Title: FGFR1 oncogene partner 2 (FGFR1OP2), Homo sapiens [Q9NVK5]

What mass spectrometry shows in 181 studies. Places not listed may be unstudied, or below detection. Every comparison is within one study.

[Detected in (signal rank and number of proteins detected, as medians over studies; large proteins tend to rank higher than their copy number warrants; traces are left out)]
- tonsil | rank 1500 of 5000 (1 study)
- platelets | rank 1200 of 3500 (5 studies, 910 to 2700)
- blood platelets | rank 1200 of 2600 (4 studies, 920 to 1500)
- neutrophils | rank 1500 of 3800 (2 studies, 1400 to 1600)
- peripheral blood mononuclear cells | rank 2100 of 6100 (4 studies, 1500 to 3300)
- CD4+CCR6+ T cells | rank 1900 of 5000 (1 study)
- HK-2 cells | rank 1800 of 4600 (2 studies, 1400 to 2300)
- colon organoids | rank 2300 of 6800 (1 study)
- substantia nigra | rank 2000 of 5200 (1 study)
- leukemic stem/progenitor cells | rank 2600 of 7800 (1 study)
- CD4+ T cells | rank 2700 of 7700 (2 studies, 1500 to 3800)
- prefrontal cortex | rank 2900 of 8500 (1 study)
- mobilized peripheral blood CD34+ cells | rank 2900 of 8300 (1 study)
- AMO-1 cells | rank 2300 of 5300 (1 study)
- memory T cells | rank 2400 of 5500 (1 study)
- AML cells | rank 2400 of 5400 (2 studies, 1700 to 3100)
- CD3+ T cells | rank 2000 of 3100 (1 study)
- monocytes | rank 2200 of 3900 (1 study)
- MM.1S cells | rank 2900 of 6800 (5 studies, 1700 to 4200)
- chronic lymphocytic leukemia cells | rank 2300 of 4000 (2 studies, 2100 to 2500)
- CD34+ hematopoietic stem/progenitor cells | rank 3100 of 7000 (1 study)
- regulatory T cells | rank 2100 of 3100 (1 study)
- bone marrow plasma cells | rank 2500 of 4400 (2 studies, 1400 to 3600)
- CA1 region of hippocampus | rank 2800 of 5300 (1 study)
- blood neutrophils | rank 2400 of 4000 (5 studies, 1500 to 2600)
- AML blasts | rank 2800 of 5000 (1 study)
- induced regulatory T cells | rank 2300 of 3500 (1 study)
- hippocampus | rank 2900 of 5300 (1 study)
- SNU-C5 cells (Homo sapiens with Escherichia coli) | rank 3800 of 9100 (1 study)
- acute myeloid leukemia cells | rank 2600 of 4300 (1 study)
- entorhinal cortex | rank 2800 of 4800 (1 study)
- naive T cells | rank 3000 of 5400 (1 study)
- CD4+ CAR-T cells | rank 2900 of 5100 (1 study)
- Jurkat cells | rank 3600 of 7500 (9 studies, middle half 3400 to 4800)
- SNU-C5 cells | rank 3700 of 8000 (1 study)
- T cells | rank 2600 of 3700 (3 studies, 1300 to 2900)
- perirhinal cortex | rank 3000 of 4900 (1 study)
- MAST109 cells | rank 4000 of 8700 (1 study)
- SW480 cells | rank 3900 of 8200 (4 studies, 3400 to 4500)
- skin organoid epidermis | rank 3700 of 7100 (1 study)
- KG-1 cells | rank 3400 of 6000 (1 study)
- NB4 cells | rank 3500 of 6000 (1 study)
- peripheral blood leukemia cells | rank 3400 of 5600 (3 studies, 3300 to 3700)
- cerebral cortex | rank 3300 of 5500 (1 study)
- A549 cells (Homo sapiens with Simian adenovirus Y25 with Severe acute respiratory syndrome coronavirus 2) | rank 3700 of 6400 (1 study)
- 22Rv1 cells | rank 3900 of 7000 (2 studies, 3400 to 4400)
- N/TERT-1 keratinocytes | rank 3800 of 6900 (1 study)
- MD55A3 cells | rank 4100 of 7700 (1 study)
- blastocyst | rank 3500 of 5800 (1 study)
- tumor | rank 3700 of 6200 (1 study)
- pericytes (Homo sapiens with Severe acute respiratory syndrome coronavirus 2) | rank 3800 of 6500 (1 study)
- fibroblasts (Homo sapiens with Human betaherpesvirus 5) | rank 3900 of 6900 (1 study)
- OPM-2 cells | rank 4300 of 8100 (1 study)
- pericytes (Homo sapiens with Human immunodeficiency virus 1 with Severe acute respiratory syndrome coronavirus 2) | rank 3900 of 6500 (1 study)
- low-grade serous ovarian carcinoma cell lines | rank 3600 of 5500 (1 study)
- ME-1 cells | rank 3700 of 5800 (1 study)
- GP2d cells | rank 4000 of 6700 (1 study)
- KG-1a cells | rank 3800 of 6000 (1 study)
- KBM-7 cells | rank 4300 of 7500 (1 study)
- RS4;11 cells | rank 3800 of 5800 (1 study)
- peripheral blood AML blasts | rank 3700 of 5500 (1 study)
- BT-20 cells | rank 4500 of 8100 (1 study)
- MOLT-4 cells | rank 3900 of 6100 (1 study)
- SET-2 cells | rank 3900 of 5900 (1 study)
- PL-21 cells | rank 3800 of 5700 (1 study)
- MRC-5 cells | rank 3900 of 5900 (1 study)
- LP-1 cells | rank 4600 of 8100 (1 study)
- temporal cortex | rank 3700 of 5300 (1 study)
- Panc 10.05 cells | rank 3700 of 5500 (1 study)
- ovarian clear cell carcinoma cells | rank 4000 of 6100 (1 study)
- jejunal enterocytes | rank 4000 of 6200 (1 study)
- U-937 cells | rank 4100 of 6500 (2 studies, 3900 to 4400)
- HEL92.1.7 cells | rank 3900 of 5800 (1 study)
- pericytes | rank 4100 of 6500 (1 study)
- LS1034 cells | rank 4500 of 7900 (1 study)
- MRC-5 cells (Homo sapiens with Simian adenovirus Y25 with Severe acute respiratory syndrome coronavirus 2) | rank 3900 of 5900 (1 study)
- K562 cells | rank 4300 of 6900 (3 studies, 1300 to 5200)
- SW620 cells | rank 4600 of 7900 (1 study)
- SD-1 cells | rank 3900 of 5700 (1 study)
- lymphoma cell lines | rank 5000 of 9100 (1 study)
- HEK293 cells | rank 4900 of 8900 (7 studies, 2600 to 6500)
- HFFF-TERT fibroblasts (Homo sapiens with human cytomegalovirus) | rank 4500 of 7300 (1 study)
- SU.86.86 cells | rank 4700 of 7900 (1 study)
- proximal tubular epithelial cells | rank 4200 of 6400 (1 study)
- Calu-3 cells | rank 4500 of 7400 (1 study)
- vertebra | rank 4000 of 5700 (1 study)
- 1BR3-hTERT cells | rank 4600 of 7400 (1 study)
- HFFF-TERT fibroblasts (Homo sapiens with Human betaherpesvirus 5) | rank 4500 of 7000 (2 studies, 4100 to 4900)
- HEK293T cells | rank 4900 of 8500 (5 studies, 1400 to 6400)
- HMy2.C1R cells | rank 4700 of 7700 (1 study)
- RKO cells | rank 4500 of 7000 (1 study)
- KCNR cells | rank 5000 of 8700 (1 study)
- embryoid bodies | rank 5200 of 9500 (1 study)
- cerebral organoids | rank 4700 of 7800 (1 study)
- MV4-11 cells | rank 4500 of 6700 (3 studies, 4000 to 5500)
- PANC-1 cells | rank 5000 of 8500 (2 studies, 4400 to 5700)
- HAP1 cells | rank 5200 of 9000 (2 studies, 4700 to 5700)
- Calu-3 cells (Homo sapiens with Severe acute respiratory syndrome coronavirus 2) | rank 4700 of 7400 (1 study)
- RC-K8 cells | rank 4900 of 7800 (1 study)
- mesenchymal stem cells | rank 4700 of 7200 (2 studies, 4400 to 4900)
- A549 cells | rank 4900 of 8000 (3 studies, 3500 to 6300)
- A375 cells | rank 5000 of 7900 (2 studies, 4100 to 5800)
- U1 cells (Homo sapiens with Human immunodeficiency virus 1) | rank 4500 of 6400 (1 study)
- Caco-2 cells | rank 4800 of 7400 (1 study)
- articular chondrocytes | rank 4800 of 7200 (1 study)
- Caco-2 cells (Homo sapiens with Severe acute respiratory syndrome coronavirus 2) | rank 4900 of 7400 (1 study)
- JJN-3 cells | rank 5200 of 8400 (1 study)
- pancreatic tumor | rank 5200 of 8200 (2 studies, 4600 to 5700)
- LS180 cells | rank 6000 of 11000 (1 study)
- iPSC-derived macrophages | rank 5500 of 9100 (1 study)
- induced pluripotent stem cells | rank 5200 of 8000 (3 studies, 4100 to 5200)
- MFM223 and MDA-MB-231 cells | rank 4900 of 6900 (1 study)
- prostate cancer cells | rank 5700 of 9600 (1 study)
- Mast97 cells | rank 5500 of 8700 (1 study)
- urothelial cells (Homo sapiens with BK polyomavirus) | rank 5100 of 7500 (1 study)
- HCT116 cells | rank 5200 of 7800 (7 studies, 2900 to 6400)
- MCF7 cells | rank 5500 of 8600 (3 studies, 4500 to 5700)
- melanoma | rank 5100 of 7300 (1 study)
- head and neck squamous cell carcinoma tumor | rank 5700 of 9200 (1 study)
- urothelial cells | rank 5200 of 7500 (1 study)
- SH-SY5Y cells | rank 5900 of 9400 (3 studies, 5000 to 6500)
- OVCAR-3 cells | rank 5600 of 8700 (2 studies, 5000 to 6300)
- OCI-Ly1 cells | rank 5400 of 7900 (1 study)
- A549 cells (Homo sapiens with Influenza A virus) | rank 5700 of 8800 (2 studies, 5400 to 6000)
- colorectal tumor | rank 6100 of 10000 (1 study)
- NCI-H929 cells | rank 5600 of 8500 (1 study)
- lung | rank 6000 of 9800 (2 studies, 5900 to 6200)
- TT cells | rank 5500 of 8100 (1 study)
- 1321N1 cells | rank 6400 of 11000 (1 study)
- NALM-6 cells | rank 5700 of 8100 (1 study)
- HaCaT cells | rank 5900 of 8400 (1 study)
- HT-29 cells | rank 6200 of 9400 (2 studies, 6100 to 6300)
- COR-L24 cells | rank 5900 of 8500 (1 study)
- MDA-MB-468 cells | rank 6700 of 11000 (1 study)
- iPSC-derived cardiomyocytes | rank 7200 of 11000 (1 study)
- Merkel cell carcinoma xenograft tumor (Homo sapiens with Mus musculus) | rank 7200 of 11000 (1 study)
- SK-MEL-28 cells | rank 7300 of 11000 (1 study)
- Huh7 cells | rank 7500 of 11000 (1 study)

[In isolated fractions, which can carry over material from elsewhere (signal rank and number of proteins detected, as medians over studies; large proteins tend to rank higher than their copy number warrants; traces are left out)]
- A549 cells, late endosomes (Homo sapiens with Influenza A virus) | rank 1900 of 7200 (1 study)
- A549 cells, early endosomes (Homo sapiens with Influenza A virus) | rank 2000 of 7400 (1 study)

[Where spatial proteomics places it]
- nucleus (UniProt gives cytoplasm) | NCI-H1568 cells, NCI-H727 cells
- endoplasmic reticulum (UniProt gives cytoplasm) | HEK293 cells, iNeurons

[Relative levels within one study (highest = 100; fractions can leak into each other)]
- haematopoietic and lymphoid cancer cell lines 100, pancreas cancer cell lines 78, esophagus cancer cell lines 74, stomach cancer cell lines 72, down to thyroid cancer cells 35
- Jurkat cells 100, HEK293T cells 30, CAL-33 cells 26, SK-N-AS cells 15
- fractions of HEK293T cells: SEC61b-positive ER membrane vesicles 100, microsomes 37, whole 16

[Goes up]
- cultured human cells (FamC set) | Torin plus ATR inhibitor vs Torin alone | 1.4-fold (n=4)
- FACS-sorted erythroid cells from in vitro differentiation of human CD34+ hematopoietic stem and progenitor cells | polychromatophilic stage vs late basophilic stage | 1.6-fold (n=4)
- FACS-sorted erythroid cells from in vitro differentiation of human CD34+ hematopoietic stem and progenitor cells | orthochromatic stage vs polychromatophilic stage | 1.5-fold (n=4)
- human HEK293T cells | chronic heat stress 39 °C for 4 days vs 37 °C, Hsp90β knockout | 1.7-fold (n=3)
- human HFFF-TERT fibroblasts | MG132 (from 2 h after infection) vs no MG132, in vaccinia virus infection at 12 h | 1.5-fold (n=3)
- human HMC3 microglial cells | Torin2 (24 h) vs DMSO | 1.6-fold (n=3)
- H9 human embryonic stem cells differentiating into induced neurons by NGN2 induction | day 10 vs day 0 of neuronal differentiation | 1.3-fold (n=2)
- human induced pluripotent stem cells differentiated into keratinocytes in culture | day 17 of differentiation vs day 0 | 2-fold (n=5)
- human Ff-I01 iPSCs differentiated into hepatocyte-like cells in 2D culture | day 7 of differentiation vs day 0 iPSCs | 1.6-fold (n=3)
- human Ff-I01 iPSCs differentiated into hepatocyte-like cells in 2D culture | day 17 of differentiation vs day 0 iPSCs | 2.1-fold (n=2)
- human PaTu-8902 pancreatic cancer cells | 500 nM brequinar (7 days) vs DMSO | 1.3-fold (n=3)
- human U251 glioblastoma cells under continuous temozolomide treatment | temozolomide for 6 days vs untreated | 1.6-fold (n=5)

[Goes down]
- primary B cells isolated from human peripheral blood and cultured | EBV infection (2 days) vs uninfected | 1.4-fold (n=3)
- primary B cells isolated from human peripheral blood and cultured | EBV infection (4 days) vs uninfected | 2.1-fold (n=3)
- primary B cells isolated from human peripheral blood and cultured | EBV infection (7 days) vs uninfected | 2.1-fold (n=3)
- primary B cells isolated from human peripheral blood and cultured | EBV infection (14 days) vs uninfected | 2.1-fold (n=3)
- primary B cells isolated from human peripheral blood and cultured | EBV infection (28 days) vs uninfected | 1.8-fold (n=3)
- large extracellular vesicles isolated from blood plasma of healthy adults | 7 days storage vs immediate processing, citrate tube | quantified only in Citrate 0 d (n=3)
- embryoid bodies differentiated from human HS980 embryonic stem cells vs human HS980 embryonic stem cells | embryoid body differentiation vs undifferentiated stem cells | 1.4-fold (n=3)
- frontal cortex tissue homogenates from human donors | Alzheimer's disease (Braak 4-6) vs non-demented controls (Braak 0-3) | 1.7-fold (n=30)

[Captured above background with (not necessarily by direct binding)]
- FLAG-GFP tandem affinity purifications from human MCF10A cells | FLAG-GFP PPP2R1A pull-down vs FLAG-GFP alone | quantified only in MCF10A PPP2R1A (n=3)
- anti-IgG, anti-CXXC1 and anti-SETD1 immunoprecipitations from human multiple myeloma cells | CXXC1 pull-down vs IgG control | 3.2-fold (n=4)
- anti-TBC1D4 immunoprecipitates from human skeletal muscle | anti-TBC1D4 pull-down (basal) vs control IgG | quantified only in Basal (n=4)
- anti-TBC1D4 immunoprecipitates from human skeletal muscle | anti-TBC1D4 pull-down (insulin-stimulated) vs control IgG | quantified only in Insulin (n=4)

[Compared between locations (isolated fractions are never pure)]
- Homo sapiens CD4+ T cells | nucleus vs cytosol, resting cells | 5.5-fold higher (n=3)